== Chlorocebus sabaeus SBDS (SBDS ribosome maturation factor) ==

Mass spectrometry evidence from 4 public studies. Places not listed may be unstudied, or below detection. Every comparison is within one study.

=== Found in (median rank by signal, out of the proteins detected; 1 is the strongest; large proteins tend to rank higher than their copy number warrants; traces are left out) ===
- Vero E6 cells (Chlorocebus sabaeus with Severe acute respiratory syndrome coronavirus 2) — no. 970 of 4400 (3 studies, 560 to 1400)
- Vero E6 cells — no. 1600 of 5100 (2 studies, 640 to 2500)
- COS-7 cells — no. 2400 of 7900 (1 study)